Title: Proteins co-purifying with Myc-tagged Stm1 lacking its disordered region versus a GFP control in baker's yeast

Stm1 is a yeast ribosome-associated protein that binds 80S ribosomes and is thought to help keep them inactive but intact. Here a Myc-tagged Stm1 variant missing its intrinsically disordered region (deltaIDR), or a Myc-tagged GFP control, was immunoprecipitated from Saccharomyces cerevisiae lysates. Cells were treated with cycloheximide, which stalls translation elongation, before lysis.

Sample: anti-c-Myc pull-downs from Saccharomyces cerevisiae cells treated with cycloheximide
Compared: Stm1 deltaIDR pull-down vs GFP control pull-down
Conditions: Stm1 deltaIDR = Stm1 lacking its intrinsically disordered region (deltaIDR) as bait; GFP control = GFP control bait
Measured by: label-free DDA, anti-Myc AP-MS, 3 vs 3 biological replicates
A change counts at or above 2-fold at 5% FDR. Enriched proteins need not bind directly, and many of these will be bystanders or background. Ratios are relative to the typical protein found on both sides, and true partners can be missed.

Of 275 proteins tested, 114 were enriched.

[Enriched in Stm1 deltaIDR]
Suppressor protein STM1 (STM1) [P39015]: 4100x, q=2e-06
Large ribosomal subunit protein eL21A (RPL21A) [Q02753]: 55x, q=4e-08
Large ribosomal subunit protein uL13A (RPL16A) [P26784]: 47x, q=8e-09
Large ribosomal subunit protein eL31A (RPL31A) [P0C2H8]: 44x, q=6e-09
Large ribosomal subunit protein uL24B (RPL26B) [P53221]: 43x, q=1e-08
Large ribosomal subunit protein eL24B (RPL24B) [P24000]: 43x, q=8e-09
Large ribosomal subunit protein eL43B (RPL43B/RPL43A) [P0CX26]: 39x, q=6e-09
Large ribosomal subunit protein eL14B (RPL14B) [P38754]: 37x, q=3e-06
Large ribosomal subunit protein eL32 (RPL32) [P38061]: 32x, q=2e-08
Small ribosomal subunit protein RACK1 (ASC1) [P38011]: 31x, q=6e-09
Large ribosomal subunit protein eL8B (RPL8B) [P29453]: 31x, q=1e-07
Large ribosomal subunit protein eL39 (RPL39) [P04650]: 30x, q=1e-08
Large ribosomal subunit protein uL15 (RPL28) [P02406]: 30x, q=8e-09
Large ribosomal subunit protein eL37B (RPL37B) [P51402]: 29x, q=6e-08
Large ribosomal subunit protein eL19 (RPL19B/RPL19A) [P0CX83]: 29x, q=8e-09
Large ribosomal subunit protein uL18 (RPL5) [P26321]: 27x, q=6e-09
Large ribosomal subunit protein uL13B (RPL16B) [P26785]: 27x, q=6e-08
Large ribosomal subunit protein eL18B (RPL18B/RPL18A) [P0CX50]: 26x, q=6e-09
Large ribosomal subunit protein uL14B (RPL23B/RPL23A) [P0CX42]: 25x, q=1e-08
Large ribosomal subunit protein eL34A (RPL34A/RPL34B) [P87262]: 24x, q=4e-05
Large ribosomal subunit protein uL23 (RPL25) [P04456]: 24x, q=1e-08
Large ribosomal subunit protein uL29B (RPL35B/RPL35A) [P0CX85]: 24x, q=8e-09
Large ribosomal subunit protein uL4A (RPL4A) [P10664]: 24x, q=1e-08
Large ribosomal subunit protein uL2B (RPL2B/RPL2A) [P0CX46]: 23x, q=6e-09
Large ribosomal subunit protein eL37A (RPL37A) [P49166]: 22x, q=1e-06
Large ribosomal subunit protein eL27B (RPL27B/RPL27A) [P0C2H7]: 22x, q=1e-08
Large ribosomal subunit protein uL3 (RPL3) [P14126]: 22x, q=6e-09
Large ribosomal subunit protein eL33B (RPL33B) [P41056]: 22x, q=1e-08
Large ribosomal subunit protein eL6A (RPL6A) [Q02326]: 22x, q=6e-09
Large ribosomal subunit protein eL13B (RPL13B/RPL13A) [P40212]: 21x, q=1e-08
Small ribosomal subunit protein eS27B (RPS27B/RPS27A) [P38711]: 21x, q=6e-08
Large ribosomal subunit protein eL15A (RPL15A) [P05748]: 20x, q=1e-08
Large ribosomal subunit protein eL36B (RPL36B) [O14455]: 20x, q=8e-09
Small ribosomal subunit protein eS7B (RPS7B) [P48164]: 20x, q=1e-08
Small ribosomal subunit protein eS1A (RPS1A) [P33442]: 20x, q=3e-06
Small ribosomal subunit protein eS7A (RPS7A) [P26786]: 19x, q=6e-09
Large ribosomal subunit protein eL20B (RPL20B/RPL20A) [P0CX24]: 19x, q=6e-09
Large ribosomal subunit protein uL30A (RPL7A) [P05737]: 18x, q=6e-09
Small ribosomal subunit protein eS10A (RPS10A/RPS10B) [Q08745]: 18x, q=7e-08
Large ribosomal subunit protein P2B (RPP2B) [P02400]: 18x, q=7e-07
Small ribosomal subunit protein eS21B (RPS21B) [Q3E754]: 17x, q=1e-08
Large ribosomal subunit protein uL10 (RPP0) [P05317]: 17x, q=1e-08
Large ribosomal subunit protein uL6A (RPL9A) [P05738]: 17x, q=6e-09
Large ribosomal subunit protein uL16 (RPL10) [P41805]: 16x, q=6e-09
Large ribosomal subunit protein uL22A (RPL17A) [P05740]: 16x, q=1e-08
Large ribosomal subunit protein uL5B (RPL11B/RPL11A) [Q3E757]: 16x, q=8e-09
Large ribosomal subunit protein eL8A (RPL8A) [P17076]: 16x, q=6e-09
Large ribosomal subunit protein uL1B (RPL1B/RPL1A) [P0CX44]: 16x, q=6e-09
Small ribosomal subunit protein uS8B (RPS22B/RPS22A) [Q3E7Y3]: 16x, q=9e-09
Small ribosomal subunit protein eS19B (RPS19B/RPS19A) [P07281]: 16x, q=1e-08
Small ribosomal subunit protein eS12 (RPS12) [P48589]: 16x, q=9e-08
Small ribosomal subunit protein eS25A (RPS25A/RPS25B) [Q3E792]: 15x, q=4e-08
Small ribosomal subunit protein uS9B (RPS16B/RPS16A) [P0CX52]: 15x, q=8e-09
Small ribosomal subunit protein eS24B (RPS24B/RPS24A) [P0CX32]: 15x, q=1e-08
Small ribosomal subunit protein uS15 (RPS13) [P05756]: 14x, q=1e-08
Large ribosomal subunit protein P2A (RPP2A) [P05319]: 14x, q=3e-08
Small ribosomal subunit protein uS2B (RPS0B/RPS0A) [P46654]: 14x, q=6e-09
Large ribosomal subunit protein eL38 (RPL38) [P49167]: 13x, q=2e-07
Small ribosomal subunit protein uS5 (RPS2) [P25443]: 13x, q=3e-08
Small ribosomal subunit protein eS8B (RPS8B/RPS8A) [P0CX40]: 13x, q=9e-09
Small ribosomal subunit protein uS7 (RPS5) [P26783]: 13x, q=1e-08
Small ribosomal subunit protein uS13B (RPS18B/RPS18A) [P0CX56]: 12x, q=6e-09
Small ribosomal subunit protein uS4B (RPS9B) [P05755]: 12x, q=4e-08
Small ribosomal subunit protein uS17B (RPS11B/RPS11A) [P0CX48]: 12x, q=3e-08
Large ribosomal subunit protein uL11B (RPL12B/RPL12A) [P0CX54]: 12x, q=1e-08
Small ribosomal subunit protein uS3 (RPS3) [P05750]: 12x, q=1e-08
Large ribosomal subunit protein P1B (RPP1B) [P10622]: 11x, q=2e-06
Small ribosomal subunit protein eS17B (RPS17B/RPS17A) [P14127]: 11x, q=9e-08
Small ribosomal subunit protein uS14B (RPS29B) [P41058]: 11x, q=6e-08
Small ribosomal subunit protein uS10 (RPS20) [P38701]: 11x, q=8e-09
Small ribosomal subunit protein uS14A (RPS29A) [P41057]: 10x, q=4e-06
Small ribosomal subunit protein uS19 (RPS15) [Q01855]: 10x, q=6e-08
Small ribosomal subunit protein eS28A (RPS28A/RPS28B) [Q3E7X9]: 10x, q=5e-07
Small ribosomal subunit protein eS1B (RPS1B) [P23248]: 9.9x, q=1e-08
Small ribosomal subunit protein eS6B (RPS6B/RPS6A) [P0CX38]: 9.8x, q=1e-08
Small ribosomal subunit protein eS4B (RPS4B/RPS4A) [P0CX36]: 9.1x, q=1e-08
Small ribosomal subunit protein uS12B (RPS23B/RPS23A) [P0CX30]: 8.5x, q=3e-07
Small ribosomal subunit protein uS11B (RPS14B/RPS14A) [P39516]: 7.2x, q=1e-07
Heat shock protein homolog SSE1 (SSE1) [P32589]: 6.8x, q=2e-05
Acetyl-CoA carboxylase (ACC1) [Q00955]: 6.6x, q=0.0002
ATP-dependent RNA helicase DBP2 (DBP2) [P24783]: 4.8x, q=2e-05
Ubiquitin-ribosomal protein eS31 fusion protein (RPS31) [P05759]: 4.3x, q=8e-07
Eukaryotic translation initiation factor 5B (FUN12) [P39730]: 3.6x, q=4e-05
Fatty acid synthase subunit beta (FAS1) [P07149]: 3.5x, q=0.0008
Ribosome-associated molecular chaperone SSB1 (SSB1) [P11484]: 3.2x, q=2e-05
Ribosome-associated molecular chaperone SSB2 (SSB2) [P40150]: 3.1x, q=4e-06
Clathrin heavy chain (CHC1) [P22137]: 2.8x, q=0.0009
tRNA (guanine(26)-N(2))-dimethyltransferase, mitochondrial (TRM1) [P15565]: 2.4x, q=0.002
rRNA biogenesis protein RRP5 (RRP5) [Q05022]: 2x, q=0.02

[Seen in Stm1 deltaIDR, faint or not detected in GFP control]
Methylthioribose-1-phosphate isomerase (MRI1) [Q06489]: 3/3 replicates
Large ribosomal subunit protein eL30 (RPL30) [P14120]: 3/3 replicates
Small ribosomal subunit protein eS26B (RPS26B/RPS26A) [P39939]: 3/3 replicates
Large ribosomal subunit protein P1A (RPP1A) [P05318]: 3/3 replicates
Large ribosomal subunit protein eL6B (RPL6B) [P05739]: 3/3 replicates
Large ribosomal subunit protein eL42B (RPL42B/RPL42A) [P0CX28]: 3/3 replicates
Large ribosomal subunit protein eL14A (RPL14A) [P36105]: 3/3 replicates
Large ribosomal subunit protein uL22B (RPL17B) [P46990]: 3/3 replicates
Large ribosomal subunit protein eL24A (RPL24A) [P04449]: 3/3 replicates
Ribosome assembly factor MRT4 (MRT4) [P33201]: 3/3 replicates
Large ribosomal subunit protein eL22A (RPL22A) [P05749]: 3/3 replicates
Small ribosomal subunit protein eS21A (RPS21A) [P0C0V8]: 3/3 replicates
Large ribosomal subunit protein uL4B (RPL4B) [P49626]: 3/3 replicates
Small ribosomal subunit protein eS30B (RPS30B/RPS30A) [P0CX34]: 3/3 replicates
Large ribosomal subunit protein eL36A (RPL36A) [P05745]: 3/3 replicates
Large ribosomal subunit protein uL6B (RPL9B) [P51401]: 3/3 replicates
60S ribosomal export protein NMD3 (NMD3) [P38861]: 3/3 replicates
Midasin (MDN1) [Q12019]: 3/3 replicates
Glutamine-dependent NAD(+) synthetase (QNS1) [P38795]: 3/3 replicates
Eukaryotic translation initiation factor 3 subunit B (PRT1) [P06103]: 3/3 replicates
Sec sixty-one protein homolog (SSH1) [P38353]: 3/3 replicates
FK506-binding protein 1 (FPR1) [P20081]: 3/3 replicates
Protein SCP160 (SCP160) [P06105]: 3/3 replicates
V-type proton ATPase subunit a, vacuolar isoform (VPH1) [P32563]: 3/3 replicates
Clustered mitochondria protein 1 (CLU1) [Q03690]: 3/3 replicates

Even without its disordered region, Stm1 still co-purifies a broad set of large-subunit ribosomal proteins, together with some small-subunit proteins and RACK1 (ASC1). The Hsp110 chaperone SSE1 and the 60S assembly factor MRT4 are also enriched. Ribosomes are common bead binders, so it is the enrichment over the control that points to specific association.